Title: alcohol dehydrogenase (adhP), Salmonella enterica [FQ312003.1_prot_CBW17592.1_1496]

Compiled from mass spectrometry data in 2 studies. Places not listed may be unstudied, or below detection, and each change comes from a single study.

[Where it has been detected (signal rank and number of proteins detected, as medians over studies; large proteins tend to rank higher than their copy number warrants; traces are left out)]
- cultured cells [#240 of 1600 (2 studies, 88 to 400)]

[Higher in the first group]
- Salmonella enterica serovar Typhimurium SL1344 cultures grown in LB 0.3 M NaCl for 4 h | 1 mM indole vs mock | 1.4× (n=4)
- Salmonella enterica serovar Typhimurium SL1344 cultures grown in LB 0.3 M NaCl for 4 h | 1 mM 3-methylindole vs mock | 1.9× (n=4)
- Salmonella enterica serovar Typhimurium SL1344 cultures grown in LB 0.3 M NaCl for 4 h | 1 mM 6-methylindole vs mock | 1.9× (n=4)
- Salmonella enterica serovar Typhimurium SL1344 cultures grown in LB 0.3 M NaCl for 4 h | 1 mM 7-methylindole vs mock | 1.5× (n=4)